Plasmodium falciparum PF3D7_1439600 Cytochrome c oxidase subunit ApiCOX26, putative [Q8IL73]

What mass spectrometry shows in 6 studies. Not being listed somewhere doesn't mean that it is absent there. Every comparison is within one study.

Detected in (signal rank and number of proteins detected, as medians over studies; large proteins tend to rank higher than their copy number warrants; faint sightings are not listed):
* stage V gametocytes [#810 of 2300 (1 study)]
* cultured cells (Plasmodium falciparum with Homo sapiens) [#1000 of 2600 (1 study)]
* cultured cells [#1400 of 3800 (2 studies, 680 to 2100)]
* gametocytes [#2000 of 4300 (1 study)]
* asexual blood stage (Plasmodium falciparum with Homo sapiens) [#2500 of 5900 (1 study)]

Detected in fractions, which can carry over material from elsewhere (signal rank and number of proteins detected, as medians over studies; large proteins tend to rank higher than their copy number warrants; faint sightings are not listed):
* gametocytes, 35-45% sucrose fraction [#80 of 1700 (1 study)]
* gametocytes, 45-60% sucrose fraction [#100 of 1700 (1 study)]
* gametocytes, 25-35% sucrose fraction [#320 of 1600 (1 study)]

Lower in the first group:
* Plasmodium falciparum gametocytes in cultured human red blood cells; GD1 knockout vs wild type, day 5: 1.7x (n=5)